**hydroxyethylthiazole kinase (PF3D7_1239600), Plasmodium falciparum**

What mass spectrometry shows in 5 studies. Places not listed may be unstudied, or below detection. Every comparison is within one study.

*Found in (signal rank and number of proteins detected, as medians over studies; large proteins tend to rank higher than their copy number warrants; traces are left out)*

- cultured cells; rank 800 of 3800 (2 studies, 530 to 1100)
- asexual blood stage (Plasmodium falciparum with Homo sapiens); rank 1200 of 5900 (1 study)
- gametocytes; rank 1300 of 4300 (1 study)
- stage V gametocytes; rank 1400 of 2300 (1 study)
- cultured cells (Plasmodium falciparum with Homo sapiens); rank 1500 of 2500 (1 study)